**NHL39 Late embryogenesis abundant (LEA) hydroxyproline-rich glycoprotein family, Arabidopsis thaliana**

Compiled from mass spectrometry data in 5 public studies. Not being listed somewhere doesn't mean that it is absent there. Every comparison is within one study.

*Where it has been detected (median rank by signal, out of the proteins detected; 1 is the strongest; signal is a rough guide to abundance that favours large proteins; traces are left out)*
- leaf trichomes — #510 of 940 (1 study)
- seed — #3400 of 7800 (1 study)
- root — #2800 of 4800 (1 study)
- seedling — #4500 of 6800 (1 study)

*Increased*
- Cvi-0 vs Col-0, imbibed seeds, polysomal fraction, in seeds of Arabidopsis thaliana accession Cvi-0 vs seeds of Arabidopsis thaliana accession Col-0: 2.1× (n=3)